== CERS6 (Ceramide synthase 6) in Homo sapiens [Q6ZMG9] (entries 1 to 158 of 316) ==

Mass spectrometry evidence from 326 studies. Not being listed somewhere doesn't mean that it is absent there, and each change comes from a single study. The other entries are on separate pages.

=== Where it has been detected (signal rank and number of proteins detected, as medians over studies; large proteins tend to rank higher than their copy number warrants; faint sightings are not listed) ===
OV231 cells: rank 1100 of 7200 (1 study)
LNCaP AI cells: rank 1300 of 6700 (1 study)
OVCAR-3 cells: rank 1400 of 7300 (1 study)
Ishikawa cells: rank 1700 of 6800 (1 study)
induced hepatocytes: rank 1600 of 5900 (1 study)
glioma stem cells: rank 1800 of 7000 (1 study)
NCI-H660 cells: rank 2100 of 9500 (1 study)
jejunal enteroids: rank 1800 of 6700 (1 study)
Merkel cell carcinoma xenograft tumor (Homo sapiens with Mus musculus): rank 2300 of 11000 (1 study)
NUGC-4 cells: rank 1100 of 2300 (1 study)
CD4+ T cells: rank 2000 of 7700 (1 study)
colon organoids: rank 2000 of 7500 (1 study)
22Rv1 cells: rank 1900 of 7000 (2 studies, 1600 to 2200)
HCT-15 cells: rank 1800 of 5400 (1 study)
IMR-90 cells: rank 2100 of 7500 (1 study)
iPSC-derived neurons: rank 2100 of 6800 (4 studies, 2100 to 2600)
OV81.2 cells: rank 2200 of 7200 (1 study)
RH36 cells: rank 1800 of 4300 (1 study)
colorectal tumor: rank 2500 of 8000 (2 studies, 1200 to 3800)
pancreatic islets: rank 2300 of 6900 (1 study)
HD-MB03 cells: rank 1800 of 4300 (2 studies, 1100 to 2600)
KM12L4a cells: rank 2100 of 5600 (1 study)
induced neurons: rank 2500 of 7600 (3 studies, 1700 to 4400)
neuroblastoma cells: rank 1800 of 3800 (1 study)
LNCaP cells: rank 2300 of 6300 (4 studies, 1700 to 2600)
PEO1 cells: rank 2300 of 6300 (1 study)
colorectal cancer organoids: rank 2400 of 6400 (1 study)
H441 cells: rank 2600 of 7600 (3 studies, 1400 to 2800)
HMy2.C1R cells: rank 2700 of 7700 (1 study)
Huh7 cells (Homo sapiens with MERS coronavirus): rank 2500 of 6900 (1 study)
2-cell embryo: rank 2400 of 6100 (1 study)
AC16 cells: rank 2500 of 6500 (2 studies, 1400 to 3600)
iPSC-derived cardioids: rank 2100 of 4600 (1 study)
enteroids: rank 2600 of 6300 (1 study)
T47D cells: rank 2500 of 5900 (1 study)
SH-SY5Y cells: rank 3000 of 8400 (9 studies, middle half 2500 to 4100)
pancreatic duct-like organoids: rank 2100 of 3900 (1 study)
heart: rank 2200 of 4200 (1 study)
choroid plexus organoids: rank 2600 of 6300 (1 study)
RCC4 cells: rank 2700 of 6300 (1 study)
iPSC-derived cardiomyocytes: rank 2700 of 6500 (3 studies, 2400 to 5200)
BE(2)-C cells: rank 2900 of 7400 (1 study)
cortical organoids: rank 2200 of 4100 (2 studies, 2000 to 2300)
HT-29 cells: rank 3100 of 8300 (4 studies, 620 to 5000)
skin tumor: rank 2800 of 6500 (1 study)
left ventricle: rank 2700 of 5600 (2 studies, 2000 to 3300)
gastric cancer cell lines: rank 3100 of 7500 (1 study)
LS180 cells: rank 3700 of 11000 (1 study)
N/TERT-1 keratinocytes: rank 3000 of 6900 (1 study)
Jurkat cells: rank 3100 of 7500 (5 studies, 1100 to 4800)
THP-1 cells: rank 2800 of 6100 (6 studies, 1300 to 4400)
prostate cancer cells: rank 3300 of 8400 (2 studies, 3200 to 3400)
KM12SM cells: rank 2900 of 6700 (1 study)
3D bone model: rank 2100 of 3300 (1 study)
neural stem cells: rank 3300 of 8400 (2 studies, 3300 to 3400)
patient-derived tumoroids: rank 3000 of 6600 (1 study)
SW1463 cells: rank 3400 of 8600 (1 study)
OE33 cells: rank 2200 of 3700 (1 study)
heart left ventricle: rank 3100 of 6800 (2 studies, 2300 to 3800)
intestinal organoid monolayers (Homo sapiens with microbial community): rank 3000 of 6300 (1 study)
MUTZ-3 cells: rank 2400 of 4200 (1 study)
TT cells: rank 3400 of 8100 (1 study)
U-87 MG cells: rank 2800 of 5400 (2 studies, 1200 to 4300)
cerebral organoids: rank 3300 of 7500 (3 studies, 2400 to 3500)
RD cells: rank 3300 of 7700 (2 studies, 2100 to 4600)
U2OS cells: rank 3400 of 8100 (4 studies, 2900 to 6400)
transplanted colon organoids: rank 2600 of 4700 (1 study)
colon: rank 2900 of 5600 (2 studies, 2700 to 3000)
H1299 cells: rank 3300 of 7500 (2 studies, 2800 to 3800)
Huh7 cells: rank 3300 of 7600 (7 studies, 2800 to 5000)
frontal cortex: rank 2500 of 4100 (1 study)
PSN1 cells: rank 3600 of 8900 (1 study)
Huh7 cells (Homo sapiens with Severe acute respiratory syndrome coronavirus 2): rank 3400 of 7600 (1 study)
KM12C cells: rank 3200 of 6800 (1 study)
HSMM-C3 cells: rank 2500 of 4100 (1 study)
THP-1 macrophages: rank 2800 of 5200 (2 studies, 2600 to 3100)
MCF-7 cells: rank 3500 of 7800 (8 studies, middle half 2700 to 4200)
A431 cells: rank 3100 of 6200 (2 studies, 1900 to 4200)
KM12 cells: rank 3200 of 6700 (1 study)
CD8+ CAR-T cells: rank 3200 of 6400 (1 study)
Huh7 cells (Homo sapiens with SARS coronavirus): rank 3200 of 6500 (1 study)
iPSC-derived cortical neurons: rank 2700 of 4600 (1 study)
A549 cells (Homo sapiens with Human adenovirus C serotype 5): rank 3000 of 5600 (1 study)
MDA-MB-468 cells: rank 4200 of 11000 (1 study)
monocyte-derived macrophages: rank 2900 of 5000 (4 studies, 1000 to 3700)
germinal vesicle oocytes: rank 3100 of 6000 (1 study)
intestinal epithelial cell monolayers: rank 3000 of 5500 (1 study)
CD4+ CAR-T cells: rank 2900 of 5100 (1 study)
keratinocytes: rank 2700 of 4400 (2 studies, 1900 to 3400)
MDA-MB-415 cells: rank 2600 of 4000 (1 study)
NBL-S cells: rank 2500 of 3900 (1 study)
BxPC-3 cells: rank 2400 of 3400 (1 study)
PC-3 cells: rank 3400 of 6900 (5 studies, 1800 to 4600)
SK-OV-3 cells: rank 2900 of 4800 (1 study)
cultured cancer cells: rank 3800 of 8300 (1 study)
proximal tubular epithelial cells: rank 3400 of 6400 (1 study)
DLD-1 cells: rank 4100 of 9300 (2 studies, 3100 to 5200)
MCF10A cells: rank 3800 of 7800 (2 studies, 2000 to 5500)
A549 cells: rank 3700 of 7500 (7 studies, 3300 to 6000)
iPSC-derived dopaminergic neurons: rank 4000 of 8800 (1 study)
KCNR cells: rank 4000 of 8700 (1 study)
lymphoma cell lines: rank 4100 of 9100 (1 study)
Panc-1 cells: rank 3700 of 7200 (4 studies, 3600 to 4300)
perirhinal cortex: rank 3000 of 4900 (1 study)
Calu-3 cells: rank 3700 of 7400 (2 studies, 3500 to 4000)
MEG-01 cells: rank 3700 of 7300 (2 studies, 3100 to 4300)
CA1 region of hippocampus: rank 3200 of 5300 (1 study)
pluripotent stem cells: rank 3300 of 5600 (1 study)
QBI-293 cells: rank 3700 of 7000 (1 study)
HEK293 cells: rank 3700 of 7100 (20 studies, middle half 2500 to 4300)
T-REx-293 cells: rank 4200 of 8900 (1 study)
293T cells (Homo sapiens with Severe acute respiratory syndrome coronavirus 2): rank 3900 of 7600 (1 study)
fibroblasts: rank 3800 of 7200 (2 studies, 3600 to 3900)
NCI-H2030 cells: rank 3600 of 6500 (2 studies, 3000 to 4100)
MFM223 and MDA-MB-231 cells: rank 3700 of 6900 (1 study)
induced pluripotent stem cells: rank 3900 of 7800 (5 studies, 1600 to 5000)
entorhinal cortex: rank 3100 of 4800 (1 study)
peripheral blood leukemia cells: rank 3400 of 5600 (2 studies, 3100 to 3600)
SW480 cells: rank 3700 of 6900 (5 studies, 2500 to 3900)
iPSC-derived macrophages: rank 4300 of 9100 (1 study)
EGI-1 cells: rank 3400 of 5800 (1 study)
LPS141 cells: rank 4100 of 8200 (1 study)
Hs 578T cells: rank 3500 of 5800 (1 study)
K562 cells: rank 4000 of 7700 (3 studies, 3400 to 4500)
Mast97 cells: rank 4300 of 8700 (1 study)
LS1034 cells: rank 4000 of 7900 (1 study)
bile duct: rank 3100 of 4600 (1 study)
Calu-3 cells (Homo sapiens with Severe acute respiratory syndrome coronavirus 2): rank 4000 of 7400 (4 studies, 2100 to 4400)
293T cells: rank 4000 of 7600 (1 study)
A673 cells: rank 3700 of 6300 (1 study)
SW620 cells: rank 3900 of 7000 (2 studies, 3500 to 4200)
fibroblasts (Homo sapiens with Human betaherpesvirus 5): rank 3900 of 6900 (1 study)
ovarian tumor: rank 4400 of 8900 (1 study)
right atrium: rank 3400 of 5300 (1 study)
MM6 cells: rank 3600 of 5900 (1 study)
osteosarcoma cells: rank 4000 of 7100 (1 study)
metastatic pancreatic ductal adenocarcinoma tumor: rank 4000 of 7000 (1 study)
VCaP cells: rank 3800 of 6300 (2 studies, 3000 to 4500)
SKM-1 cells: rank 3700 of 6000 (1 study)
SUM159PT cells: rank 3500 of 5500 (1 study)
HepG2 cells: rank 4300 of 8200 (8 studies, middle half 3700 to 4800)
Mono-Mac-6 cells: rank 3700 of 6000 (1 study)
HEK293T cells: rank 4100 of 7200 (12 studies, middle half 2200 to 4800)
HCT116 cells: rank 3900 of 6500 (14 studies, middle half 3100 to 4200)
MV4-11 cells: rank 4000 of 6700 (3 studies, 1900 to 5400)
Caco-2 cells: rank 3500 of 5200 (3 studies, 2600 to 5000)
microglia: rank 4100 of 7200 (1 study)
myotubes: rank 3400 of 4800 (1 study)
A549-hACE2 cells (Homo sapiens with Severe acute respiratory syndrome coronavirus 2): rank 4000 of 6700 (1 study)
ME-1 cells: rank 3700 of 5800 (1 study)
Kasumi-1 cells: rank 3700 of 5900 (1 study)
SNU-C5 cells: rank 4300 of 8000 (1 study)
SNU-C5 cells (Homo sapiens with Escherichia coli): rank 4600 of 9100 (1 study)
AML blasts: rank 3700 of 5800 (2 studies, 3400 to 4100)
RKO cells: rank 3500 of 5200 (1 study)
midbrain organoids: rank 3900 of 6300 (1 study)
cervical squamous cell carcinoma cells: rank 3900 of 6300 (1 study)
astrocytes: rank 3700 of 5600 (1 study)